## Saliva metabolites in human smokeless tobacco users compared with non-smokers

Saliva was collected from adults who had used smokeless tobacco for at least two years and from non-smoking controls of similar age. Smokeless tobacco products, such as chewing tobacco and snuff, are held in the mouth and release nicotine and other compounds directly into the oral cavity. Metabolites were measured by untargeted reversed-phase LC-MS in positive ion mode.

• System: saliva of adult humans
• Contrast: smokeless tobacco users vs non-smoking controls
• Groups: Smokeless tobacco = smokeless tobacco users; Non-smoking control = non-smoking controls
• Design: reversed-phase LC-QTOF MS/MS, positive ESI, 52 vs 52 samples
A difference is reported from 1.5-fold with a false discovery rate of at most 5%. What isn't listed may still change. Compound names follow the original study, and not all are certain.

Of 72 compounds tested, 2 were higher and 1 lower in “Smokeless tobacco” than in “Non-smoking control”.

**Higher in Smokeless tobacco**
• Nicotine | 6.3x, q=0.04
• Elaidic acid | 2.1x, q=0.04

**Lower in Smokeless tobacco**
• Saccharopine | 1.5x, q=0.04

Nicotine is the largest increase, as expected from direct oral exposure to tobacco. Elaidic acid, a trans fatty acid, is also higher in users, and saccharopine, an intermediate of lysine breakdown, is lower. Users and non-users may also differ in diet and other habits that affect saliva.